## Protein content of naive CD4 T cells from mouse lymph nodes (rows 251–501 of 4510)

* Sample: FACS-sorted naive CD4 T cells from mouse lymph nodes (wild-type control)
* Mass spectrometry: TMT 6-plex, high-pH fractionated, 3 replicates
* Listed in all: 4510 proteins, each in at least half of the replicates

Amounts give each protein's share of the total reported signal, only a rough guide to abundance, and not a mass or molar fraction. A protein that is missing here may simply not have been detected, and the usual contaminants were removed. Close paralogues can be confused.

UDP-glucose:glycoprotein glucosyltransferase 1 (Uggt1): 760 ppm; Proliferation-associated protein 2G4 (Pa2g4): 750 ppm; DNA-directed RNA polymerase II subunit RPB1 (Polr2a): 740 ppm; GTPase IMAP family member 1 (Gimap1): 740 ppm; Cell cycle and apoptosis regulator protein 2 (Ccar2): 740 ppm; Myosin regulatory light chain 12B (Myl12b): 740 ppm; Antigen peptide transporter 1 (Tap1): 740 ppm; Poly(rC)-binding protein 1 (Pcbp1): 740 ppm; Interleukin enhancer-binding factor 3 (Ilf3): 730 ppm; Scaffold attachment factor B1 (Safb): 730 ppm; Protein SON (Son): 730 ppm; Stress-induced-phosphoprotein 1 (Stip1): 730 ppm; Alpha-actinin-4 (Actn4): 730 ppm; Beta-adrenergic receptor kinase 1 (Grk2): 720 ppm; NADH-ubiquinone oxidoreductase 75 kDa subunit, mitochondrial (Ndufs1): 720 ppm; Rho guanine nucleotide exchange factor 2 (Arhgef2): 720 ppm; LIM and SH3 domain protein 1 (Lasp1): 720 ppm; MICOS complex subunit Mic60 (Immt): 720 ppm; BUB3-interacting and GLEBS motif-containing protein ZNF207 (Znf207): 720 ppm.
Heat shock 70 kDa protein 4 (Hspa4): 720 ppm; SUMO-activating enzyme subunit 1 (Sae1): 720 ppm; DNA replication licensing factor MCM3 (Mcm3): 710 ppm; Argininosuccinate synthase (Ass1): 710 ppm; Rho GTPase-activating protein 25 (Arhgap25): 700 ppm; ARF GTPase-activating protein GIT2 (Git2): 700 ppm; Serine/threonine-protein phosphatase 6 regulatory ankyrin repeat subunit B (Ankrd44): 700 ppm; Cullin-associated NEDD8-dissociated protein 1 (Cand1): 700 ppm; Arf-GAP with coiled-coil, ANK repeat and PH domain-containing protein 1 (Acap1): 700 ppm; Protein diaphanous homolog 1 (Diaph1): 700 ppm; Protein DEK (Dek): 700 ppm; Aspartate aminotransferase, mitochondrial (Got2): 700 ppm; Coatomer subunit delta (Arcn1): 690 ppm; 1-phosphatidylinositol 4,5-bisphosphate phosphodiesterase gamma-1 (Plcg1): 690 ppm; U1 small nuclear ribonucleoprotein 70 kDa (Snrnp70): 690 ppm; Glycogen phosphorylase, brain form (Pygb): 690 ppm; DNA-binding protein SATB1 (Satb1): 690 ppm; CYFIP-related Rac1 interactor B (Cyrib): 690 ppm; F-actin-capping protein subunit beta (Capzb): 690 ppm.
Eukaryotic translation initiation factor 3 subunit C (Eif3c): 680 ppm; NADH dehydrogenase [ubiquinone] iron-sulfur protein 2, mitochondrial (Ndufs2): 680 ppm; Serine/threonine-protein kinase 10 (Stk10): 680 ppm; Delta-1-pyrroline-5-carboxylate synthase (Aldh18a1): 680 ppm; Phosphoglycerate kinase 1 (Pgk1): 680 ppm; SWI/SNF complex subunit SMARCC2 (Smarcc2): 680 ppm; Signal recognition particle subunit SRP68 (Srp68): 680 ppm; Differentially expressed in FDCP 6 (Def6): 680 ppm; E3 ubiquitin-protein ligase HUWE1 (Huwe1): 680 ppm; Lymphocyte-specific protein 1 (Lsp1): 670 ppm; DNA damage-binding protein 1 (Ddb1): 670 ppm; Peptidyl-prolyl cis-trans isomerase-like 4 (Ppil4): 670 ppm; Coatomer subunit beta' (Copb2): 670 ppm; Spliceosome associated factor 3, U4/U6 recycling protein (Sart3): 670 ppm; Tyrosine-protein kinase ZAP-70 (Zap70): 660 ppm; Hypoxia up-regulated protein 1 (Hyou1): 660 ppm; SNW domain-containing protein 1 (Snw1): 660 ppm; Membrane-associated phosphatidylinositol transfer protein 1 (Pitpnm1): 660 ppm; Heterogeneous nuclear ribonucleoprotein U-like protein 1 (Hnrnpul1): 660 ppm.
DNA repair nuclease/redox regulator APEX1 (Apex1): 660 ppm; T-complex protein 1 subunit alpha (Tcp1): 660 ppm; Pre-mRNA-splicing factor SYF1 (Xab2): 660 ppm; DNA repair protein RAD50 (Rad50): 650 ppm; Thyroid hormone receptor-associated protein 3 (Thrap3): 650 ppm; Phospholipase A-2-activating protein (Plaa): 650 ppm; RNA-binding protein 10 (Rbm10): 650 ppm; Copine-1 (Cpne1): 650 ppm; Proto-oncogene tyrosine-protein kinase LCK (Lck): 640 ppm; Calreticulin (Calr): 640 ppm; Rootletin (Crocc): 640 ppm; C-terminal-binding protein 1 (Ctbp1): 640 ppm; Sideroflexin-3 (Sfxn3): 640 ppm; ATP-citrate synthase (Acly): 640 ppm; Methylthioribose-1-phosphate isomerase (Mri1): 640 ppm; Aspartate aminotransferase, cytoplasmic (Got1): 640 ppm; Serine/threonine-protein phosphatase PP1-alpha catalytic subunit (Ppp1ca): 630 ppm; Programmed cell death 6-interacting protein (Pdcd6ip): 630 ppm; Purine nucleoside phosphorylase (Pnp): 630 ppm.
Peroxisomal multifunctional enzyme type 2 (Hsd17b4): 630 ppm; Centromere protein O (Cenpo): 630 ppm; Monofunctional C1-tetrahydrofolate synthase, mitochondrial (Mthfd1l): 630 ppm; Cytoplasmic FMR1-interacting protein 2 (Cyfip2): 630 ppm; Fructose-bisphosphate aldolase A (Aldoa): 630 ppm; 3-ketoacyl-CoA thiolase, mitochondrial (Acaa2): 630 ppm; Phosphatidylinositol 3-kinase regulatory subunit alpha (Pik3r1): 630 ppm; Coronin-1B (Coro1b): 630 ppm; H/ACA ribonucleoprotein complex subunit DKC1 (Dkc1): 620 ppm; Exosome complex exonuclease RRP44 (Dis3): 620 ppm; FACT complex subunit SSRP1 (Ssrp1): 620 ppm; Small ribosomal subunit protein eS1 (Rps3a): 620 ppm; Carabin (Tbc1d10c): 620 ppm; Large ribosomal subunit protein eL14 (Rpl14): 620 ppm; Proteasome subunit beta type-10 (Psmb10): 620 ppm; Transcription elongation regulator 1 (Tcerg1): 620 ppm; Bridging integrator 2 (Bin2): 620 ppm; Histidine--tRNA ligase, cytoplasmic (Hars1): 610 ppm; Nuclear pore complex protein Nup98-Nup96 (Nup98): 610 ppm.
Serine/threonine-protein phosphatase 2A catalytic subunit beta isoform (Ppp2cb/Ppp2ca): 610 ppm; Catalase (Cat): 610 ppm; Leucyl-cystinyl aminopeptidase (Lnpep): 610 ppm; 5'-3' exoribonuclease 2 (Xrn2): 610 ppm; Septin-9 (Septin9): 600 ppm; Galectin-9 (Lgals9): 600 ppm; Ubiquitin carboxyl-terminal hydrolase 7 (Usp7): 600 ppm; Rho-associated protein kinase 1 (Rock1): 600 ppm; Coatomer subunit gamma-1 (Copg1): 590 ppm; Solute carrier family 25 member 3 (Slc25a3): 590 ppm; Peptidyl-prolyl cis-trans isomerase A (Ppia): 590 ppm; ELAV-like protein 1 (Elavl1): 590 ppm; Proteasome subunit beta type-8 (Psmb8): 590 ppm; SWI/SNF-related matrix-associated actin-dependent regulator of chromatin subfamily A member 4 (Smarca4): 590 ppm; Large ribosomal subunit protein uL30 (Rpl7): 590 ppm; RNA-binding protein 3 (Rbm3): 590 ppm; Isocitrate dehydrogenase [NAD] subunit alpha, mitochondrial (Idh3a): 590 ppm; Proteasome subunit alpha type-4 (Psma4): 590 ppm; Phosphatidylinositol 4,5-bisphosphate 3-kinase catalytic subunit delta isoform (Pik3cd): 590 ppm.
Spliceosome RNA helicase Ddx39b (Ddx39b): 590 ppm; T-cell surface glycoprotein CD5 (Cd5): 580 ppm; Small ribosomal subunit protein uS11 (Rps14): 580 ppm; Nucleolar RNA helicase 2 (Ddx21): 580 ppm; Eukaryotic translation initiation factor 3 subunit L (Eif3l): 580 ppm; Rab GDP dissociation inhibitor beta (Gdi2): 580 ppm; Small ribosomal subunit protein uS8 (Rps15a): 580 ppm; RNA cytosine C(5)-methyltransferase NSUN2 (Nsun2): 580 ppm; Cohesin subunit SA-1 (Stag1): 580 ppm; Actin-related protein 2/3 complex subunit 1A (Arpc1a): 580 ppm; Acyl-coenzyme A thioesterase 9, mitochondrial (Acot9/Acot10): 580 ppm; Radixin (Rdx): 580 ppm; Cell division cycle and apoptosis regulator protein 1 (Ccar1): 580 ppm; Actin nucleation-promoting factor WAS (Was): 570 ppm; Epoxide hydrolase 1 (Ephx1): 570 ppm; Eukaryotic translation initiation factor 4H (Eif4h): 570 ppm; DNA mismatch repair protein Msh2 (Msh2): 570 ppm; 14-3-3 protein epsilon (Ywhae): 570 ppm; Nuclear pore complex protein Nup133 (Nup133): 570 ppm.
NADH dehydrogenase [ubiquinone] 1 alpha subcomplex subunit 9, mitochondrial (Ndufa9): 560 ppm; Stimulator of interferon genes protein (Sting1): 560 ppm; Dynamin-1-like protein (Dnm1l): 560 ppm; Methyl-CpG-binding protein 2 (Mecp2): 560 ppm; Puromycin-sensitive aminopeptidase (Npepps): 560 ppm; Electron transfer flavoprotein-ubiquinone oxidoreductase, mitochondrial (Etfdh): 560 ppm; Rho guanine nucleotide exchange factor 18 (Arhgef18): 560 ppm; Eukaryotic initiation factor 4A-III (Eif4a3): 560 ppm; Heterogeneous nuclear ribonucleoprotein A0 (Hnrnpa0): 550 ppm; Symplekin (Sympk): 550 ppm; E3 ubiquitin-protein ligase BRE1B (Rnf40): 550 ppm; Kinesin-like protein KIF2A (Kif2a): 550 ppm; Intersectin-2 (Itsn2): 550 ppm; Platelet-activating factor acetylhydrolase IB subunit beta (Pafah1b1): 550 ppm; Phosphopentomutase (Pgm2): 550 ppm; D-beta-hydroxybutyrate dehydrogenase, mitochondrial (Bdh1): 550 ppm; Mitochondrial carrier homolog 2 (Mtch2): 550 ppm; AT-rich interactive domain-containing protein 1A (Arid1a): 550 ppm; Inositol 1,4,5-trisphosphate-gated calcium channel ITPR3 (Itpr3): 540 ppm.
Dolichyl-diphosphooligosaccharide--protein glycosyltransferase subunit 2 (Rpn2): 540 ppm; Nuclear receptor corepressor 1 (Ncor1): 540 ppm; Coiled-coil and C2 domain-containing protein 1B (Cc2d1b): 540 ppm; Voltage-gated potassium channel subunit beta-2 (Kcnab2): 540 ppm; Ras-related protein Rap-1b (Rap1b): 540 ppm; Pyrin and HIN domain-containing protein 1 (Pyhin1/Ifi214): 540 ppm; Bifunctional polynucleotide phosphatase/kinase (Pnkp): 540 ppm; Mitotic checkpoint protein BUB3 (Bub3): 540 ppm; Large ribosomal subunit protein uL16 (Rpl10/Rpl10l): 540 ppm; Transcription elongation factor SPT6 (Supt6h): 540 ppm; 26S proteasome non-ATPase regulatory subunit 11 (Psmd11): 530 ppm; Heterogeneous nuclear ribonucleoprotein A/B (Hnrnpab): 530 ppm; Gamma-adducin (Add3): 530 ppm; FK506-binding protein 15 (Fkbp15): 530 ppm; Rho family-interacting cell polarization regulator 2 (Ripor2): 530 ppm; Asparagine--tRNA ligase, cytoplasmic (Nars1): 530 ppm; Nucleolar protein 58 (Nop58): 530 ppm; Tripeptidyl-peptidase 2 (Tpp2): 520 ppm; D-3-phosphoglycerate dehydrogenase (Phgdh): 520 ppm.
Tyrosine-protein phosphatase non-receptor type 11 (Ptpn11): 520 ppm; Mitotic spindle assembly checkpoint protein MAD1 (Mad1l1): 510 ppm; Regulator of nonsense transcripts 1 (Upf1): 510 ppm; 60 kDa heat shock protein, mitochondrial (Hspd1): 510 ppm; DNA replication licensing factor MCM4 (Mcm4): 510 ppm; DNA ligase 3 (Lig3): 510 ppm; Cytoplasmic aconitate hydratase (Aco1): 510 ppm; Exportin-2 (Cse1l): 510 ppm; Echinoderm microtubule-associated protein-like 4 (Eml4): 510 ppm; Ubiquitin carboxyl-terminal hydrolase 24 (Usp24): 510 ppm; Lon protease homolog, mitochondrial (Lonp1): 510 ppm; Acetyl-coenzyme A synthetase 2-like, mitochondrial (Acss1): 510 ppm; Small ribosomal subunit protein uS7 (Rps5): 510 ppm; T-cell differentiation antigen CD6 (Cd6): 500 ppm; Electron transfer flavoprotein subunit alpha, mitochondrial (Etfa): 500 ppm; Tectonin beta-propeller repeat-containing protein 1 (Tecpr1): 500 ppm; Protein transport protein Sec31A (Sec31a): 500 ppm; Protein unc-13 homolog D (Unc13d): 500 ppm; Large ribosomal subunit protein eL22 (Rpl22): 500 ppm.
Protein PRRC2C (Prrc2c): 500 ppm; Phosphatidylinositol-3-phosphatase SAC1 (Sacm1l): 500 ppm; CCA tRNA nucleotidyltransferase 1, mitochondrial (Trnt1): 500 ppm; GTPase IMAP family member 3 (Gimap3): 500 ppm; DNA replication licensing factor MCM7 (Mcm7): 500 ppm; Signal peptidase complex catalytic subunit SEC11A (Sec11a): 490 ppm; ATP-dependent 6-phosphofructokinase, platelet type (Pfkp): 490 ppm; 26S proteasome non-ATPase regulatory subunit 1 (Psmd1): 490 ppm; CAP-Gly domain-containing linker protein 1 (Clip1): 490 ppm; T-complex protein 1 subunit eta (Cct7): 490 ppm; Vacuolar protein sorting-associated protein 35 (Vps35): 490 ppm; Amyloid beta A4 precursor protein-binding family B member 1-interacting protein (Apbb1ip): 490 ppm; Far upstream element-binding protein 1 (Fubp1): 490 ppm; cAMP-dependent protein kinase type I-alpha regulatory subunit (Prkar1a): 490 ppm; Protein transport protein Sec23B (Sec23b): 490 ppm; Histone deacetylase complex subunit SAP18 (Sap18): 490 ppm; Large ribosomal subunit protein uL18 (Rpl5): 490 ppm; RNA 3'-terminal phosphate cyclase (RtcA): 490 ppm; Striatin (Strn): 490 ppm.
Serine/threonine-protein kinase D2 (Prkd2): 490 ppm; Myb-binding protein 1A (Mybbp1a): 490 ppm; Proteasome subunit alpha type-3 (Psma3): 490 ppm; DnaJ homolog subfamily A member 1 (Dnaja1): 490 ppm; Isoleucine--tRNA ligase, cytoplasmic (Iars1): 490 ppm; Protein disulfide-isomerase (P4hb): 490 ppm; Alpha-adducin (Add1): 480 ppm; Putative RNA-binding protein Luc7-like 2 (Luc7l2): 480 ppm; Serine/arginine-rich splicing factor 7 (Srsf7): 480 ppm; Ribosomal L1 domain-containing protein 1 (Rsl1d1): 480 ppm; Dihydropyrimidinase-related protein 2 (Dpysl2): 480 ppm; Tyrosine-protein kinase CSK (Csk): 480 ppm; Galactokinase (Galk1): 480 ppm; Engulfment and cell motility protein 1 (Elmo1): 480 ppm; Cold shock domain-containing protein E1 (Csde1): 480 ppm; Proteasome activator complex subunit 2 (Psme2): 480 ppm; Dynactin subunit 1 (Dctn1): 480 ppm; Acyl-coenzyme A thioesterase 2, mitochondrial (Acot2): 480 ppm; Ras-related protein Rab-1B (Rab1b/Rab1a): 480 ppm.
Annexin A7 (Anxa7): 480 ppm; Unconventional myosin-IXb (Myo9b): 480 ppm; Crooked neck-like protein 1 (Crnkl1): 480 ppm; Pinin (Pnn): 480 ppm; Cap-specific mRNA (nucleoside-2'-O-)-methyltransferase 1 (Cmtr1): 480 ppm; Double-strand-break repair protein rad21 homolog (Rad21): 480 ppm; Nuclear pore complex protein Nup88 (Nup88): 480 ppm; Programmed cell death protein 4 (Pdcd4): 480 ppm; Hematopoietic lineage cell-specific protein (Hcls1): 480 ppm; Serine/arginine-rich splicing factor 10 (Srsf10): 480 ppm; Sister chromatid cohesion protein PDS5 homolog A (Pds5a): 470 ppm; Actin-related protein 2/3 complex subunit 1B (Arpc1b): 470 ppm; Citrate synthase, mitochondrial (Cs): 470 ppm; Electron transfer flavoprotein subunit beta (Etfb): 470 ppm; Hydroxyacyl-coenzyme A dehydrogenase, mitochondrial (Hadh): 470 ppm; Calpain-2 catalytic subunit (Capn2): 470 ppm; Ribonucleoprotein PTB-binding 1 (Raver1): 470 ppm; U3 small nucleolar RNA-interacting protein 2 (Rrp9): 470 ppm; Protein unc-45 homolog A (Unc45a): 470 ppm.
DNA replication licensing factor MCM2 (Mcm2): 460 ppm; PDZ and LIM domain protein 1 (Pdlim1): 460 ppm; Large ribosomal subunit protein uL3 (Rpl3): 460 ppm; Cytokine-like nuclear factor N-PAC (Glyr1): 460 ppm.